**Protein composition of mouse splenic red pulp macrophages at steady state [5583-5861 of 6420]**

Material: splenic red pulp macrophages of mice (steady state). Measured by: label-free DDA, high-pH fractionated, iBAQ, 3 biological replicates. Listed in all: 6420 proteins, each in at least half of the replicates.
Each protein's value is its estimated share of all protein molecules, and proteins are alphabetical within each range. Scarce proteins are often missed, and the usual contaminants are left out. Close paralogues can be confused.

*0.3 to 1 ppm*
Aars2 – Alanine--tRNA ligase, mitochondrial [Q14CH7]
Abcb1a – ATP-dependent translocase ABCB1 [P21447]
Abcb4 – Phosphatidylcholine translocator ABCB4 [P21440]
Abcc10 – ATP-binding cassette sub-family C member 10 [Q8R4P9]
Abcc5 – ATP-binding cassette sub-family C member 5 [Q9R1X5]
Abcg2 – Broad substrate specificity ATP-binding cassette transporter ABCG2 [Q7TMS5]
Abhd15 – Protein ABHD15 [Q5F2F2]
Acad11 – Acyl-CoA dehydrogenase family member 11 [Q80XL6]
Actr6 – Actin-related protein 6 [Q9D864]
Adat3 – Probable inactive tRNA-specific adenosine deaminase-like protein 3 [Q6PAT0]
Adgrl3 – Latrophilin-3 [D3YU23]
Ahsa2 – Activator of 90 kDa heat shock protein ATPase homolog 2 [Q8N9S3]
Akap9 – A-kinase anchor protein 9 [Q70FJ1]
Alcam – CD166 antigen [Q61490]
Ambp – Protein AMBP [Q07456]
Ankrd17 – Ankyrin repeat domain-containing protein 17 [Q99NH0]
Ankzf1 – tRNA endonuclease ANKZF1 [Q80UU1]
Antxr2 – Anthrax toxin receptor 2 [Q6DFX2]
Ap4b1 – AP-4 complex subunit beta-1 [Q9WV76]
Arhgef11 – Rho guanine nucleotide exchange factor 11 [Q68FM7]
Arid4b – AT-rich interactive domain-containing protein 4B [A2CG63]
Arl2bp – ADP-ribosylation factor-like protein 2-binding protein [Q9D385]
Atg2a – Autophagy-related protein 2 homolog A [Q6P4T0]
Atg9a – Autophagy-related protein 9A [Q68FE2]
Atp2b4 – Plasma membrane calcium-transporting ATPase 4 [Q6Q477]
Bdh1 – D-beta-hydroxybutyrate dehydrogenase, mitochondrial [Q80XN0]
Bicra – BRD4-interacting chromatin-remodeling complex-associated protein [F8VPZ9]
Birc2 – Baculoviral IAP repeat-containing protein 2 [Q62210]
Brd9 – Bromodomain-containing protein 9 [Q3UQU0]
Bscl2 – Seipin [Q9Z2E9]
Bud13 – BUD13 homolog [Q8R149]
Cadps2 – Calcium-dependent secretion activator 2 [Q8BYR5]
Capn5 – Calpain-5 [O08688]
Cblb – E3 ubiquitin-protein ligase CBL-B [Q3TTA7]
Ccdc117 – Coiled-coil domain-containing protein 117 [Q6PB51]
Ccdc97 – Coiled-coil domain-containing protein 97 [Q9DBT3]
Cdc42bpg – Serine/threonine-protein kinase MRCK gamma [Q80UW5]
Cdh6 – Cadherin-6 [P97326]
Cdk5rap2 – CDK5 regulatory subunit-associated protein 2 [Q8K389]
Cep128 – Centrosomal protein of 128 kDa [Q8BI22]
Cep68 – Centrosomal protein of 68 kDa [Q8C0D9]
Cerk – Ceramide kinase [Q8K4Q7]
Cgas – Cyclic GMP-AMP synthase [Q8C6L5]
Cgrrf1 – Cell growth regulator with RING finger domain protein 1 [Q8BMJ7]
Champ1 – Chromosome alignment-maintaining phosphoprotein 1 [Q8K327]
Chd1l – Chromodomain-helicase-DNA-binding protein 1-like [Q9CXF7]
Chek2 – Serine/threonine-protein kinase Chk2 [Q9Z265]
Chi3l1 – Chitinase-3-like protein 1 [Q61362]
Chrac1 – Chromatin accessibility complex protein 1 [Q9JKP8]
Chst12 – Carbohydrate sulfotransferase 12 [Q99LL3]
Cib1 – Calcium and integrin-binding protein 1 [Q9Z0F4]
Clcn5 – H(+)/Cl(-) exchange transporter 5 [Q9WVD4]
Clk3 – Dual specificity protein kinase CLK3 [O35492]
Clock – Circadian locomoter output cycles protein kaput [O08785]
Cnnm3 – Metal transporter CNNM3 [Q32NY4]
Cnot11 – CCR4-NOT transcription complex subunit 11 [Q9CWN7]
Cnst – Consortin [Q8CBC4]
Col15a1 – Collagen alpha-1(XV) chain [O35206]
Coq8a – Atypical kinase COQ8A, mitochondrial [Q60936]
Cpe – Carboxypeptidase E [Q00493]
Cpeb4 – Cytoplasmic polyadenylation element-binding protein 4 [Q7TN98]
Cyb5r4 – Cytochrome b5 reductase 4 [Q3TDX8]
D2hgdh – D-2-hydroxyglutarate dehydrogenase, mitochondrial [Q8CIM3]
Ddx51 – ATP-dependent RNA helicase DDX51 [Q6P9R1]
Ddx59 – Probable ATP-dependent RNA helicase DDX59 [Q9DBN9]
Dennd3 – DENN domain-containing protein 3 [A2RT67]
Dennd4a – DENN domain containing 4A [E9Q8V6]
Dennd4c – DENN domain-containing protein 4C [A6H8H2]
Dgki – Diacylglycerol kinase iota [D3YWQ0]
Dhx57 – Putative ATP-dependent RNA helicase DHX57 [Q6P5D3]
Dnaaf10 – Dynein axonemal assembly factor 10 [Q8BGF3]
Dnajb2 – DnaJ homolog subfamily B member 2 [Q9QYI5]
Dnm3 – Dynamin-3 [Q8BZ98]
Dph7 – Diphthine methyltransferase [Q9CYU6]
Dst – Dystonin [S4R1P5]
Dtna – Dystrobrevin alpha [Q9D2N4]
Dusp28 – Dual specificity phosphatase 28 [Q8BTR5]
Eef1akmt4-Ece2 – EEF1AKMT4-ECE2 readthrough transcript protein [P0DPD9]
Elp4 – Elongator complex protein 4 [Q9ER73]
Elp6 – Elongator complex protein 6 [Q8BK75]
Emb – Embigin [P21995]
Epc2 – Enhancer of polycomb homolog 2 [Q8C0I4]
F5 – Coagulation factor V [O88783]
Fam120b – Constitutive coactivator of peroxisome proliferator-activated receptor gamma [Q6RI63]
Fkbp9 – Peptidyl-prolyl cis-trans isomerase FKBP9 [Q9Z247]
Flcn – Folliculin [Q8QZS3]
Fsip2 – Fibrous sheath-interacting protein 2 [A2ARZ3]
Gab1 – GRB2-associated-binding protein 1 [Q9QYY0]
Gnptab – N-acetylglucosamine-1-phosphotransferase subunits alpha/beta [Q69ZN6]
Gpn1 – GPN-loop GTPase 1 [Q8VCE2]
Gpn2 – GPN-loop GTPase 2 [Q8VEJ1]
Grk3 – G protein-coupled receptor kinase 3 [Q3UYH7]
Gstm4 – Glutathione S-transferase Mu 4 [Q8R5I6]
Gtf2ird1 – General transcription factor II-I repeat domain-containing protein 1 [Q9JI57]
Gucy1b1 – Guanylate cyclase soluble subunit beta-1 [O54865]
Heatr5a – HEAT repeat-containing protein 5A [Q5PRF0]
Hivep2 – Transcription factor HIVEP2 [Q3UHF7]
Hoga1 – 4-hydroxy-2-oxoglutarate aldolase, mitochondrial [Q9DCU9]
Homer1 – Homer protein homolog 1 [Q9Z2Y3]
Hps1 – BLOC-3 complex member HPS1 [O08983]
Idnk – Probable gluconokinase [Q8R0J8]
Ifi205a – Interferon-activable protein 205-A [Q8CGE8]
Ino80 – Chromatin-remodeling ATPase INO80 [Q6ZPV2]
Ipo13 – Importin-13 [Q8K0C1]
Irf2bpl – Probable E3 ubiquitin-protein ligase IRF2BPL [Q8K3X4]
Irs2 – Insulin receptor substrate 2 [P81122]
Jak3 – Tyrosine-protein kinase JAK3 [Q62137]
Jmjd1c – Probable JmjC domain-containing histone demethylation protein 2C [Q69ZK6]
Jmjd6 – Bifunctional arginine demethylase and lysyl-hydroxylase JMJD6 [Q9ERI5]
Kansl1 – KAT8 regulatory NSL complex subunit 1 [Q80TG1]
Kansl3 – KAT8 regulatory NSL complex subunit 3 [A2RSY1]
Kctd10 – BTB/POZ domain-containing adapter for CUL3-mediated RhoA degradation protein 3 [Q922M3]
Kdm5a – Lysine-specific demethylase 5A [Q3UXZ9]
Khnyn – Protein KHNYN [Q80U38]
Kif1c – Kinesin-like protein KIF1C [O35071]
Kptn – KICSTOR complex protein kaptin [Q8VCX6]
Lamb1 – Laminin subunit beta-1 [P02469]
Ldlrap1 – Low density lipoprotein receptor adapter protein 1 [Q8C142]
Lrba – Lipopolysaccharide-responsive and beige-like anchor protein [Q9ESE1]
Lrrk1 – Leucine-rich repeat serine/threonine-protein kinase 1 [Q3UHC2]
Ltn1 – E3 ubiquitin-protein ligase listerin [Q6A009]
Ltv1 – Protein LTV1 homolog [Q6NSQ7]
Maged1 – Melanoma-associated antigen D1 [Q9QYH6]
Man2a2 – Alpha-mannosidase 2x [Q8BRK9]
Manea – Glycoprotein endo-alpha-1,2-mannosidase [Q6NXH2]
Map3k2 – Mitogen-activated protein kinase kinase kinase 2 [Q61083]
Map3k7 – Mitogen-activated protein kinase kinase kinase 7 [Q62073]
Map4k5 – Mitogen-activated protein kinase kinase kinase kinase 5 [Q8BPM2]
Mapre3 – Microtubule-associated protein RP/EB family member 3 [Q6PER3]
Mark3 – MAP/microtubule affinity-regulating kinase 3 [Q03141]
Mars2 – Methionine--tRNA ligase, mitochondrial [Q499X9]
Maz – Myc-associated zinc finger protein [P56671]
Mctp1 – Multiple C2 and transmembrane domain-containing protein 1 [E9PV86]
Med29 – Mediator of RNA polymerase II transcription subunit 29 [Q9DB91]
Med31 – Mediator of RNA polymerase II transcription subunit 31 [Q9CXU1]
Mettl2 – tRNA N(3)-cytidine methyltransferase METTL2 [Q8BMK1]
Mical2 – [F-actin]-monooxygenase MICAL2 [Q8BML1]
Mif4gd – MIF4G domain-containing protein [Q3UBZ5]
Milr1 – Allergin-1 [Q3TB92]
Mkln1 – Muskelin [O89050]
Mlxip – MLX-interacting protein [Q2VPU4]
Mphosph8 – M-phase phosphoprotein 8 [Q3TYA6]
Msi2 – RNA-binding protein Musashi homolog 2 [Q920Q6]
Mst1r – Macrophage-stimulating protein receptor [Q62190]
Mtcl2 – Microtubule cross-linking factor 2 [E1U8D0]
Mtmr12 – Myotubularin-related protein 12 [Q80TA6]
Mtus1 – Microtubule-associated tumor suppressor 1 homolog [Q5HZI1]
Naa12 – N-terminal amino-acid N(alpha)-acetyltransferase NatA [Q9CQX6]
Naa30 – N-alpha-acetyltransferase 30 [Q8CES0]
Naa35 – N-alpha-acetyltransferase 35, NatC auxiliary subunit [Q6PHQ8]
Naa38 – N-alpha-acetyltransferase 38, NatC auxiliary subunit [Q9D2U5]
Nab1 – NGFI-A-binding protein 1 [Q61122]
Ncaph – Condensin complex subunit 2 [Q8C156]
Ncoa3 – Nuclear receptor coactivator 3 [O09000]
Ncor2 – Nuclear receptor corepressor 2 [Q9WU42]
Nde1 – Nuclear distribution protein nudE homolog 1 [Q9CZA6]
Neil2 – Endonuclease 8-like 2 [Q6R2P8]
Nfatc3 – Nuclear factor of activated T-cells, cytoplasmic 3 [P97305]
Nin – Ninein [Q61043]
Nob1 – RNA-binding protein NOB1 [Q8BW10]
Nos1 – Nitric oxide synthase 1 [Q9Z0J4]
Nr2c2 – Nuclear receptor subfamily 2 group C member 2 [P49117]
Nrp2 – Neuropilin-2 [O35375]
Nsmaf – Protein FAN [O35242]
Nsmce1 – Non-structural maintenance of chromosomes element 1 homolog [Q9D720]
Nsmce4a – Non-structural maintenance of chromosomes element 4 [G3XA30]
Nsun5 – 28S rRNA (cytosine-C(5))-methyltransferase [Q8K4F6]
Nup42 – Nucleoporin NUP42 [Q8CIC2]
Oas3 – 2'-5'-oligoadenylate synthase 3 [Q8VI93]
Parp10 – Protein mono-ADP-ribosyltransferase PARP10 [Q8CIE4]
Parp4 – Protein mono-ADP-ribosyltransferase PARP4 [E9PYK3]
Paxip1 – PAX-interacting protein 1 [Q6NZQ4]
Pdia2 – Protein disulfide-isomerase A2 [D3Z6P0]
Pdlim7 – PDZ and LIM domain protein 7 [Q3TJD7]
Phf14 – PHD finger protein 14 [Q9D4H9]
Phf3 – PHD finger protein 3 [B2RQG2]
Phkg2 – Phosphorylase b kinase gamma catalytic chain, liver/testis isoform [Q9DB30]
Pi4kb – Phosphatidylinositol 4-kinase beta [Q8BKC8]
Pinx1 – PIN2/TERF1-interacting telomerase inhibitor 1 [Q9CZX5]
Pitpnm2 – Membrane-associated phosphatidylinositol transfer protein 2 [Q6ZPQ6]
Pkn2 – Serine/threonine-protein kinase N2 [Q8BWW9]
Plcb2 – 1-phosphatidylinositol 4,5-bisphosphate phosphodiesterase beta-2 [A3KGF7]
Pno1 – RNA-binding protein PNO1 [Q9CPS7]
Pnpla2 – Patatin-like phospholipase domain-containing protein 2 [Q8BJ56]
Polr3c – DNA-directed RNA polymerase III subunit RPC3 [Q9D483]
Polr3d – DNA-directed RNA polymerase III subunit RPC4 [Q91WD1]
Ppp1r10 – Serine/threonine-protein phosphatase 1 regulatory subunit 10 [Q80W00]
Prelp – Prolargin [Q9JK53]
Prkd3 – Serine/threonine-protein kinase D3 [Q8K1Y2]
Prpf18 – Pre-mRNA-splicing factor 18 [Q8BM39]
Prrc2a – Protein PRRC2A [Q7TSC1]
Pstpip1 – Proline-serine-threonine phosphatase-interacting protein 1 [P97814]
Rab11a – Ras-related protein Rab-11A [P62492]
Rab37 – Ras-related protein Rab-37 [Q9JKM7]
Rabepk – Rab9 effector protein with kelch motifs [Q8VCH5]
Rapgef6 – Rap guanine nucleotide exchange factor (GEF) 6 [Q5NCJ0]
Rasal3 – RAS protein activator like-3 [Q8C2K5]
Rbm12b2 – RNA-binding protein 12B-B [Q66JV4]
Rbm33 – RNA-binding protein 33 [Q9CXK9]
Rbsn – Rabenosyn-5 [Q80Y56]
Rcor3 – REST corepressor 3 [Q6PGA0]
Recql – ATP-dependent DNA helicase Q1 [Q9Z129]
Relch – RAB11-binding protein RELCH [Q148V7]
Rex1bd – Required for excision 1-B domain-containing protein [Q9CYZ6]
Rif1 – Telomere-associated protein RIF1 [Q6PR54]
Rin2 – Ras and Rab interactor 2 [Q9D684]
Ripk2 – Receptor-interacting serine/threonine-protein kinase 2 [P58801]
Rnaseh1 – Ribonuclease H1 [O70338]
Rnf25 – E3 ubiquitin-protein ligase RNF25 [Q9QZR0]
Rrp36 – Ribosomal RNA processing protein 36 homolog [Q3UFY0]
Rsad2 – S-adenosylmethionine-dependent nucleotide dehydratase RSAD2 [Q8CBB9]
Rsbn1l – Round spermatid basic protein 1-like [D3Z0K6]
Rubcn – Run domain Beclin-1-interacting and cysteine-rich domain-containing protein [Q80U62]
Scaf8 – SR-related and CTD-associated factor 8 [Q6DID3]
Sfmbt1 – Scm-like with four MBT domains protein 1 [Q9JMD1]
Sirt1 – NAD-dependent protein deacetylase sirtuin-1 [Q923E4]
Slc16a3 – Monocarboxylate transporter 4 [P57787]
Slc25a15 – Mitochondrial ornithine transporter 1 [Q9WVD5]
Slc25a17 – Peroxisomal membrane protein PMP34 [O70579]
Slc2a1 – Solute carrier family 2, facilitated glucose transporter member 1 [P17809]
Slc30a9 – Proton-coupled zinc antiporter SLC30A9, mitochondrial [Q5IRJ6]
Slc38a5 – Sodium-coupled neutral amino acid transporter 5 [Q3U1J0]
Slfn2 – Schlafen family member 2 [Q9Z0I6]
Smad5 – Mothers against decapentaplegic homolog 5 [P97454]
Smc6 – Structural maintenance of chromosomes protein 6 [Q924W5]
Smg8 – Nonsense-mediated mRNA decay factor SMG8 [Q8VE18]
Smim12 – Small integral membrane protein 12 [Q78RX3]
Smpd1 – Sphingomyelin phosphodiesterase [Q04519]
Snx29 – Sorting nexin-29 [Q9D3S3]
Sp2 – Transcription factor Sp2 [Q9D2H6]
Spart – Spartin [Q8R1X6]
Spats2 – Spermatogenesis-associated serine-rich protein 2 [Q8K1N4]
Srfbp1 – Serum response factor-binding protein 1 [Q9CZ91]
Stap1 – Signal-transducing adaptor protein 1 [Q9JM90]
Stat5a – Signal transducer and activator of transcription 5A [P42230]
Stk38l – Serine/threonine-protein kinase 38-like [Q7TSE6]
Strbp – Spermatid perinuclear RNA-binding protein [Q91WM1]
Taf2 – Transcription initiation factor TFIID subunit 2 [Q8C176]
Tbc1d24 – TBC1 domain family member 24 [Q3UUG6]
Terf1 – Telomeric repeat-binding factor 1 [P70371]
Tfdp1 – Transcription factor Dp-1 [Q08639]
Tgfbrap1 – Transforming growth factor-beta receptor-associated protein 1 [Q3UR70]
Thumpd2 – U6 snRNA (guanine-N(2))-methyltransferase THUMPD2 [Q9CZB3]
Tie1 – Tyrosine-protein kinase receptor Tie-1 [Q06806]
Tjp2 – Tight junction protein 2 [Q9Z0U1]
Tlr1 – Toll-like receptor 1 [Q9EPQ1]
Tmem129 – E3 ubiquitin-protein ligase TM129 [Q8K304]
Tmem87b – Transmembrane protein 87B [Q8BKU8]
Tmem94 – Transmembrane protein 94 [Q7TSH8]
Tnfrsf21 – Tumor necrosis factor receptor superfamily member 21 [Q9EPU5]
Tpcn1 – Two pore calcium channel protein 1 [Q9EQJ0]
Trim24 – Transcription intermediary factor 1-alpha [Q64127]
Trim41 – E3 ubiquitin-protein ligase TRIM41 [Q5NCC3]
Trim5 – Tripartite motif-containing 5 [E9PV98]
Trit1 – tRNA dimethylallyltransferase [Q80UN9]
Tsen2 – tRNA-splicing endonuclease subunit Sen2 [Q6P7W5]
Tstd3 – Thiosulfate sulfurtransferase/rhodanese-like domain-containing protein 3 [Q9D0B5]
Ttc7b – Tetratricopeptide repeat protein 7B [E9Q6P5]
Txnip – Thioredoxin-interacting protein [Q8BG60]
Tyw1 – S-adenosyl-L-methionine-dependent tRNA 4-demethylwyosine synthase TYW1 [Q8BJM7]
Ubash3b – Ubiquitin-associated and SH3 domain-containing protein B [Q8BGG7]
Uri1 – Unconventional prefoldin RPB5 interactor [Q3TLD5]
Usp16 – Ubiquitin carboxyl-terminal hydrolase 16 [Q99LG0]
Usp34 – Ubiquitin carboxyl-terminal hydrolase 34 [Q6ZQ93]
Wdr45 – WD repeat domain phosphoinositide-interacting protein 4 [Q91VM3]
Wdr76 – WD repeat-containing protein 76 [A6PWY4]
Xpc – DNA repair protein complementing XP-C cells homolog [P51612]
Xpo5 – Exportin-5 [Q924C1]
Xrcc4 – DNA repair protein XRCC4 [Q924T3]
Yars2 – Tyrosine--tRNA ligase, mitochondrial [Q8BYL4]
Yif1a – Protein YIF1A [Q91XB7]
Zbtb20 – Zinc finger and BTB domain-containing protein 20 [Q8K0L9]
Zfp869 – Zinc finger protein 869 [Q9DC47]
Zmym4 – Zinc finger MYM-type protein 4 [A2A791]
Zmynd11 – Zinc finger MYND domain-containing protein 11 [Q8R5C8]
Znf131 – Zinc finger protein 131 [Q8K3J5]
Zscan26 – Zinc finger and SCAN domain containing 26 [F8WJ31]
Zswim8 – Zinc finger SWIM domain-containing protein 8 [Q3UHH1]
Zyg11b – Protein zyg-11 homolog B [Q3UFS0]